Whole-larva proteome of Drosophila melanogaster mtDNA mutator (POLγ D263A) versus tamas control [1-155 of 623]

Whole third-instar larvae homozygous for a proofreading-deficient mitochondrial DNA polymerase (POLγ D263A, encoded by tamas) were compared with control larvae in which wild-type tamas was reinserted at the same locus. The mutator allele causes mtDNA point mutations and deletions to accumulate, and homozygous larvae die before pupation.

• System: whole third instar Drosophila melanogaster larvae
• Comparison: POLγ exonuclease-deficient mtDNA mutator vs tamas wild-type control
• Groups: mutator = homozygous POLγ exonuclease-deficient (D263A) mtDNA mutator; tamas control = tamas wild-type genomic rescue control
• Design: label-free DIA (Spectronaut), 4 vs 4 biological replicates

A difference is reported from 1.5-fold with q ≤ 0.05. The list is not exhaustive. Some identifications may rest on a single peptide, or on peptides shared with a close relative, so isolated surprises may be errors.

Of 5142 proteins tested, 323 were higher and 300 lower in “mutator” than in “tamas control”.

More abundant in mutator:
{"Gene name": "Dmel\\CG43402", "Protein": "MIP12608p", "Fold": "78-fold", "q": 0.0002}
{"Gene name": "BomBc3", "Protein": "Bomanin bicipital 3, isoform A", "Fold": "55-fold", "q": "2e-05"}
{"Gene name": "CG3591", "Protein": "Uncharacterized protein", "Fold": "44-fold", "q": "4e-05"}
{"Gene name": "SPH93", "Protein": "Phenoloxidase-activating factor 2", "Fold": "20-fold", "q": "3e-05"}
{"Gene name": "GH05741", "Protein": "Carboxylic ester hydrolase", "Fold": "20-fold", "q": 0.002}
{"Gene name": "Lcp65Af", "Protein": "Cuticle protein DCP7", "Fold": "19-fold", "q": "1e-05"}
{"Gene name": "BcDNA:RH70154", "Protein": "FI09204p", "Fold": "16-fold", "q": 0.0007}
{"Gene name": "Dmel\\CG14963", "Protein": "LP21536p", "Fold": "12-fold", "q": 0.0003}
{"Gene name": "IMPPP", "Protein": "", "Fold": "12-fold", "q": 0.02}
{"Gene name": "Jon99Fi", "Protein": "Jonah 99Fi", "Fold": "11-fold", "q": 0.003}
{"Gene name": "Cyp313a3", "Protein": "Probable cytochrome P450 313a3", "Fold": "11-fold", "q": 0.006}
{"Gene name": "Dmel\\CG8160", "Protein": "RE23041p", "Fold": "10-fold", "q": 0.0001}
{"Gene name": "Cyp12d1-p", "Protein": "Probable cytochrome P450 12d1 proximal, mitochondrial", "Fold": "9.9-fold", "q": 0.0006}
{"Gene name": "Dmel\\CG3397", "Protein": "GH17980p", "Fold": "8.2-fold", "q": 0.005}
{"Gene name": "Dmel\\CG16762", "Protein": "LP12691p", "Fold": "7.9-fold", "q": 0.002}
{"Gene name": "Bbd", "Protein": "Uncharacterized protein, isoform A", "Fold": "7-fold", "q": 0.0005}
{"Gene name": "Spn42De", "Protein": "Serpin 42De, isoform B", "Fold": "6.9-fold", "q": "4e-05"}
{"Gene name": "mat", "Protein": "Materazzi", "Fold": "6.7-fold", "q": 0.005}
{"Gene name": "Alp10", "Protein": "alkaline phosphatase", "Fold": "6.5-fold", "q": 0.03}
{"Gene name": "Dmel\\CG11893", "Protein": "IP11926p", "Fold": "6.4-fold", "q": 0.0001}
{"Gene name": "Dmel\\CG32564", "Protein": "LD43171p", "Fold": "6.2-fold", "q": 0.0002}
{"Gene name": "mthl3", "Protein": "Probable G-protein coupled receptor Mth-like 3", "Fold": "6.1-fold", "q": 0.0001}
{"Gene name": "Ugt302K1", "Protein": "UDP-glucuronosyltransferase", "Fold": "5.7-fold", "q": 0.01}
{"Gene name": "Cpr47Eb", "Protein": "Cuticular protein 47Eb", "Fold": "5.6-fold", "q": 0.001}
{"Gene name": "Dmel\\CG17660", "Protein": "GH17801p", "Fold": "5.6-fold", "q": 0.01}
{"Gene name": "CG33295", "Protein": "FI01864p", "Fold": "5.4-fold", "q": 0.0005}
{"Gene name": "Dmel\\CG14292", "Protein": "CG14292-PA", "Fold": "5.4-fold", "q": 0.006}
{"Gene name": "Spn47C", "Protein": "GH18514p", "Fold": "5.2-fold", "q": 0.001}
{"Gene name": "AttC", "Protein": "Attacin-C", "Fold": "5.1-fold", "q": 0.003}
{"Gene name": "Dmel\\CG16965", "Protein": "MIP16835p1", "Fold": "4.9-fold", "q": 0.01}
{"Gene name": "Muc11A", "Protein": "Mucin 11A", "Fold": "4.8-fold", "q": 0.0004}
{"Gene name": "NimC1", "Protein": "Nimrod C1, isoform A", "Fold": "4.7-fold", "q": 0.0006}
{"Gene name": "Jon65Aii", "Protein": "Jonah 65Aii", "Fold": "4.7-fold", "q": 0.0006}
{"Gene name": "Rdh1", "Protein": "NADP-retinol dehydrogenase", "Fold": "4.6-fold", "q": 0.007}
{"Gene name": "betaTry", "Protein": "Trypsin beta", "Fold": "4.5-fold", "q": 0.02}
{"Gene name": "Dmel\\CG11951", "Protein": "Aminopeptidase", "Fold": "4.3-fold", "q": 0.009}
{"Gene name": "Dmel\\CG13403", "Protein": "IP04347p", "Fold": "4.3-fold", "q": 0.04}
{"Gene name": "TotA", "Protein": "Protein Turandot A", "Fold": "4.2-fold", "q": 0.001}
{"Gene name": "Tsf1", "Protein": "Transferrin", "Fold": "4.2-fold", "q": 0.0002}
{"Gene name": "Dmel\\CG1136", "Protein": "GH27759p", "Fold": "3.9-fold", "q": 0.0005}
{"Gene name": "Tsp", "Protein": "GH27479p", "Fold": "3.9-fold", "q": 0.0004}
{"Gene name": "BcDNA:RE41194", "Protein": "GEO07745p1", "Fold": "3.9-fold", "q": 0.002}
{"Gene name": "Dmel\\CG9411", "Protein": "LD45449p", "Fold": "3.8-fold", "q": 0.01}
{"Gene name": "Dmel\\CG16995", "Protein": "FI16842p1", "Fold": "3.7-fold", "q": 0.0005}
{"Gene name": "scaf", "Protein": "Inactive serine protease scarface", "Fold": "3.7-fold", "q": 0.02}
{"Gene name": "Dmel\\CG13460", "Protein": "Uncharacterized protein", "Fold": "3.6-fold", "q": 0.03}
{"Gene name": "CG15407", "Protein": "FI02831p", "Fold": "3.6-fold", "q": 0.04}
{"Gene name": "Ugt49B1", "Protein": "UDP-glucuronosyltransferase", "Fold": "3.5-fold", "q": 0.0003}
{"Gene name": "Mlf", "Protein": "Myeloid leukemia factor", "Fold": "3.5-fold", "q": 0.01}
{"Gene name": "sha", "Protein": "Shavenoid, isoform C", "Fold": "3.4-fold", "q": 0.0002}
{"Gene name": "BicDR", "Protein": "Bicaudal D-related protein homolog", "Fold": "3.3-fold", "q": 0.01}
{"Gene name": "Dmel\\CG3706", "Protein": "EG:BACR7A4.20 protein", "Fold": "3.3-fold", "q": 0.005}
{"Gene name": "Ku80", "Protein": "ATP-dependent DNA helicase II subunit 2", "Fold": "3.3-fold", "q": 0.0008}
{"Gene name": "Dmel\\CG7300", "Protein": "Uncharacterized protein, isoform B", "Fold": "3.3-fold", "q": 0.03}
{"Gene name": "Cpr67B", "Protein": "Cuticular protein 67B", "Fold": "3.3-fold", "q": 0.002}
{"Gene name": "CG8654-RA", "Protein": "GH28654p", "Fold": "3.2-fold", "q": 0.0001}
{"Gene name": "Dmel\\CG4259", "Protein": "SD22430p", "Fold": "3.2-fold", "q": 0.03}
{"Gene name": "Ugt49C1", "Protein": "UDP-glucuronosyltransferase", "Fold": "3.2-fold", "q": 0.01}
{"Gene name": "Damm", "Protein": "Daydream", "Fold": "3.1-fold", "q": 0.0001}
{"Gene name": "NEST:bs15f01", "Protein": "RE06837p", "Fold": "3.1-fold", "q": 0.02}
{"Gene name": "Ipp", "Protein": "Inositol polyphosphate 1-phosphatase", "Fold": "3-fold", "q": 0.005}
{"Gene name": "Hsp22", "Protein": "Heat shock protein 22", "Fold": "3-fold", "q": 0.004}
{"Gene name": "Dmel\\CG6012", "Protein": "MIP25013p", "Fold": "2.9-fold", "q": 0.01}
{"Gene name": "BG:DS01759.2", "Protein": "Uncharacterized protein, isoform A", "Fold": "2.9-fold", "q": 0.0001}
{"Gene name": "Lcp65Ag3", "Protein": "FI01403p", "Fold": "2.8-fold", "q": 0.006}
{"Gene name": "Dmel\\CG4872", "Protein": "Ketimine reductase mu-crystallin", "Fold": "2.8-fold", "q": 0.0004}

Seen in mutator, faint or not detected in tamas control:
{"Gene": "Nckx30C", "Name": "Sodium/potassium/calcium exchanger Nckx30C", "Replicates detected": "4/4"}
{"Gene": "SPH97", "Name": "Phenoloxidase-activating factor 2", "Replicates detected": "4/4"}
{"Gene": "CG18661", "Name": "UPF0585 protein CG18661", "Replicates detected": "4/4"}
{"Gene": "edin", "Name": "Elevated during infection", "Replicates detected": "4/4"}
{"Gene": "Srg2", "Name": "GH19118p", "Replicates detected": "4/4"}
{"Gene": "BcDNA:GH05731", "Name": "GH05731p", "Replicates detected": "4/4"}
{"Gene": "Rab19", "Name": "Ras-related protein Rab-43", "Replicates detected": "4/4"}
{"Gene": "BG:BACR44L22.6", "Name": "Metalloendopeptidase", "Replicates detected": "4/4"}
{"Gene": "Ccp84Aa", "Name": "Ccp84Aa", "Replicates detected": "4/4"}
{"Gene": "Osi6", "Name": "LD17368p", "Replicates detected": "4/4"}

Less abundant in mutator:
{"Symbol": "PPO3", "Protein": "Phenoloxidase 3", "Fold": "15-fold", "q": 0.008}
{"Symbol": "Cht4", "Protein": "chitinase", "Fold": "14-fold", "q": 0.01}
{"Symbol": "CK02422a", "Protein": "Uncharacterized protein, isoform C", "Fold": "7.6-fold", "q": 0.002}
{"Symbol": "Dmel\\CG6283", "Protein": "RE56633p", "Fold": "7.2-fold", "q": 0.004}
{"Symbol": "Lst", "Protein": "Limostatin, isoform B", "Fold": "7.1-fold", "q": 0.0005}
{"Symbol": "ATPsynbetaL", "Protein": "ATP synthase subunit beta", "Fold": "6.4-fold", "q": 0.03}
{"Symbol": "Dmel\\CG2772", "Protein": "Lipase", "Fold": "5.8-fold", "q": 0.001}
{"Symbol": "tobi", "Protein": "RE74917p", "Fold": "5.6-fold", "q": 0.0001}
{"Symbol": "Dmel\\CG43060", "Protein": "Uncharacterized protein, isoform A", "Fold": "5.5-fold", "q": 0.01}
{"Symbol": "Sgs3", "Protein": "Salivary glue protein Sgs-3", "Fold": "5.5-fold", "q": 0.009}
{"Symbol": "anon-WO0140519.112", "Protein": "Peptidase S1 domain-containing protein", "Fold": "5.3-fold", "q": 0.001}
{"Symbol": "Sgs7", "Protein": "Salivary glue protein Sgs-7", "Fold": "5.1-fold", "q": 0.002}
{"Symbol": "Dmel\\CG9444", "Protein": "Uncharacterized protein, isoform A", "Fold": "5-fold", "q": 0.02}
{"Symbol": "Nepl10", "Protein": "Neprilysin-like 10", "Fold": "4.9-fold", "q": "7e-05"}
{"Symbol": "mRpS33", "Protein": "Small ribosomal subunit protein mS33", "Fold": "4.1-fold", "q": 0.04}
{"Symbol": "Dmel\\CG13962", "Protein": "Uncharacterized protein, isoform A", "Fold": "4.1-fold", "q": 0.0001}
{"Symbol": "Pxd", "Protein": "Peroxidase", "Fold": "4.1-fold", "q": 0.003}
{"Symbol": "Mal-A3", "Protein": "Maltase A3", "Fold": "4-fold", "q": 0.02}
{"Symbol": "Dmel\\CG1441", "Protein": "Fatty acyl-CoA reductase", "Fold": "4-fold", "q": 0.001}
{"Symbol": "Dmel\\CG15533", "Protein": "Sphingomyelin phosphodiesterase", "Fold": "3.8-fold", "q": 0.05}
{"Symbol": "ND-15", "Protein": "GH23780p", "Fold": "3.6-fold", "q": 0.0003}
{"Symbol": "Cpr65Aw", "Protein": "Cuticular protein 65Aw, isoform A", "Fold": "3.6-fold", "q": 0.03}
{"Symbol": "Oat", "Protein": "Ornithine aminotransferase, mitochondrial", "Fold": "3.5-fold", "q": 0.01}
{"Symbol": "Cyp6a2", "Protein": "Cytochrome P450 6a2", "Fold": "3.5-fold", "q": 0.0005}
{"Symbol": "blanks", "Protein": "Blanks", "Fold": "3.4-fold", "q": 0.03}
{"Symbol": "ND-B18", "Protein": "NADH dehydrogenase [ubiquinone] 1 beta subcomplex subunit 7", "Fold": "3.4-fold", "q": 0.0009}
{"Symbol": "CG2640", "Protein": "GH28833p", "Fold": "3.4-fold", "q": 0.002}
{"Symbol": "mRpL2", "Protein": "Mitochondrial ribosomal protein L2", "Fold": "3.2-fold", "q": 0.01}
{"Symbol": "CG8745", "Protein": "Alanine--glyoxylate aminotransferase 2-like", "Fold": "3.2-fold", "q": 0.0004}
{"Symbol": "ND-B16.6", "Protein": "NADH dehydrogenase [ubiquinone] 1 alpha subcomplex subunit 13", "Fold": "3.1-fold", "q": "5e-05"}
{"Symbol": "ND-B17.2", "Protein": "NADH dehydrogenase [ubiquinone] 1 alpha subcomplex subunit 12", "Fold": "3.1-fold", "q": 0.0004}
{"Symbol": "meep", "Protein": "Meep", "Fold": "3.1-fold", "q": 0.01}
{"Symbol": "NdufA3", "Protein": "NADH dehydrogenase [ubiquinone] 1 alpha subcomplex subunit 3", "Fold": "3.1-fold", "q": 0.0001}
{"Symbol": "Obp83g", "Protein": "GEO07581p1", "Fold": "3.1-fold", "q": 0.0005}
{"Symbol": "ND-B14.5A", "Protein": "NADH dehydrogenase [ubiquinone] 1 alpha subcomplex subunit 7", "Fold": "3.1-fold", "q": 0.0003}
{"Symbol": "ND-19", "Protein": "NADH dehydrogenase [ubiquinone] 1 alpha subcomplex subunit 8", "Fold": "3.1-fold", "q": 0.002}
{"Symbol": "ND-MWFE", "Protein": "NADH dehydrogenase [ubiquinone] 1 alpha subcomplex subunit 1", "Fold": "3-fold", "q": 0.02}
{"Symbol": "mRpL36", "Protein": "Ribosomal protein", "Fold": "3-fold", "q": 0.003}
{"Symbol": "NP15.6", "Protein": "NADH dehydrogenase [ubiquinone] 1 beta subcomplex subunit 11, mitochondrial", "Fold": "3-fold", "q": 0.0001}
{"Symbol": "ND-24", "Protein": "NADH dehydrogenase (Ubiquinone) 24 kDa subunit, isoform A", "Fold": "2.9-fold", "q": 0.0001}
{"Symbol": "ND-AGGG", "Protein": "GEO11417p1", "Fold": "2.9-fold", "q": 0.001}
{"Symbol": "ND-39", "Protein": "NADH dehydrogenase [ubiquinone] 1 alpha subcomplex subunit 9, mitochondrial", "Fold": "2.9-fold", "q": 0.0005}
{"Symbol": "ND-51", "Protein": "NADH dehydrogenase [ubiquinone] flavoprotein 1, mitochondrial", "Fold": "2.9-fold", "q": 0.0007}
{"Symbol": "Dmel\\CG9782", "Protein": "RE04467p", "Fold": "2.9-fold", "q": 0.003}
{"Symbol": "Dmel\\CG6908", "Protein": "Uncharacterized protein, isoform B", "Fold": "2.9-fold", "q": 0.03}
{"Symbol": "GstD7", "Protein": "Glutathione S-transferase D7", "Fold": "2.9-fold", "q": 0.0008}
{"Symbol": "Tsp42Ek", "Protein": "IP01824p", "Fold": "2.9-fold", "q": 0.006}
{"Symbol": "Sord1", "Protein": "Sorbitol dehydrogenase", "Fold": "2.9-fold", "q": 0.003}
{"Symbol": "ND-B15", "Protein": "NADH dehydrogenase [ubiquinone] 1 beta subcomplex subunit 4", "Fold": "2.9-fold", "q": 0.0006}
{"Symbol": "ND-18", "Protein": "NADH dehydrogenase [ubiquinone] iron-sulfur protein 4, mitochondrial", "Fold": "2.8-fold", "q": 0.0001}
{"Symbol": "Npc1b", "Protein": "NPC intracellular cholesterol transporter 1 homolog 1b", "Fold": "2.8-fold", "q": 0.03}
{"Symbol": "Cda4", "Protein": "Chitin deacetylase-like 4", "Fold": "2.8-fold", "q": 0.0005}
{"Symbol": "Dmel\\CG6356", "Protein": "FI05810p", "Fold": "2.8-fold", "q": 0.01}
{"Symbol": "ND-ASHI", "Protein": "NADH dehydrogenase [ubiquinone] 1 beta subcomplex subunit 8, mitochondrial", "Fold": "2.8-fold", "q": 0.0005}
{"Symbol": "CAH1", "Protein": "Carbonic anhydrase", "Fold": "2.8-fold", "q": 0.0004}
{"Symbol": "Cyp6v1", "Protein": "Probable cytochrome P450 6v1", "Fold": "2.8-fold", "q": 0.01}
{"Symbol": "NdufV3", "Protein": "NADH:ubiquinone oxidoreductase subunit V3", "Fold": "2.8-fold", "q": "5e-05"}
{"Symbol": "mtTFB1", "Protein": "Dimethyladenosine transferase 1, mitochondrial", "Fold": "2.7-fold", "q": 0.01}
{"Symbol": "ND-13B", "Protein": "NADH dehydrogenase (Ubiquinone) 13 kDa B subunit", "Fold": "2.7-fold", "q": 0.002}
{"Symbol": "Cyp6w1", "Protein": "Probable cytochrome P450 6w1", "Fold": "2.7-fold", "q": 0.0004}
{"Symbol": "ND-B14", "Protein": "NADH dehydrogenase [ubiquinone] 1 alpha subcomplex subunit 6", "Fold": "2.7-fold", "q": 0.002}
{"Symbol": "Cyp6a8", "Protein": "Cytochrome P450 6a8", "Fold": "2.7-fold", "q": 0.0006}
{"Symbol": "COX6B", "Protein": "Cytochrome c oxidase subunit", "Fold": "2.7-fold", "q": 0.002}
{"Symbol": "ND-13A", "Protein": "NADH dehydrogenase [ubiquinone] iron-sulfur protein 6, mitochondrial", "Fold": "2.7-fold", "q": 0.0007}
{"Symbol": "Dmel\\CG7322", "Protein": "RH57257p", "Fold": "2.7-fold", "q": 0.0001}
{"Symbol": "mRpS25", "Protein": "Small ribosomal subunit protein mS25", "Fold": "2.7-fold", "q": 0.001}

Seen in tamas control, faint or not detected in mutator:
{"Gene name": "Sgs1", "Protein name": "Salivary gland secretion 1", "Replicates detected": "4/4"}
{"Gene name": "Dmel\\CG18563", "Protein name": "LP21446p", "Replicates detected": "4/4"}
{"Gene name": "l(2)SH0834", "Protein name": "FI06463p", "Replicates detected": "4/4"}
{"Gene name": "AANATL6", "Protein name": "aralkylamine N-acetyltransferase", "Replicates detected": "4/4"}
{"Gene name": "DmelL2", "Protein name": "FI01825p", "Replicates detected": "4/4"}
{"Gene name": "Dmel\\CG6295", "Protein name": "RE23868p", "Replicates detected": "4/4"}
{"Gene name": "SPH161", "Protein name": "trypsin", "Replicates detected": "4/4"}
{"Gene name": "mRpL10", "Protein name": "Large ribosomal subunit protein uL10m", "Replicates detected": "4/4"}
{"Gene name": "spok", "Protein name": "Spookier", "Replicates detected": "4/4"}
{"Gene name": "mt:ND3", "Protein name": "NADH-ubiquinone oxidoreductase chain 3", "Replicates detected": "4/4"}
{"Gene name": "Eglp2", "Protein name": "Entomoglyceroporin 2, isoform C", "Replicates detected": "4/4"}
{"Gene name": "Dmel\\CG33510", "Protein name": "CHK kinase-like domain-containing protein", "Replicates detected": "4/4"}
{"Gene name": "Dmel\\CG31717", "Protein name": "AT30094p", "Replicates detected": "4/4"}

Several OXPHOS subunits (ND-15, ND-B18, COX4) and mitochondrial ribosomal proteins are lower in the mutator, and mitochondrially encoded ND3 was not detected in it. Innate immune effectors rise, including Bomanin BomBc3, attacin-C and the phenoloxidase-activating factor SPH93. Salivary glue proteins and the ecdysone-synthesis enzyme spookier are lower or not detected in the mutator, which fits a developmental delay, so part of the difference may reflect larval stage rather than mitochondrial damage alone.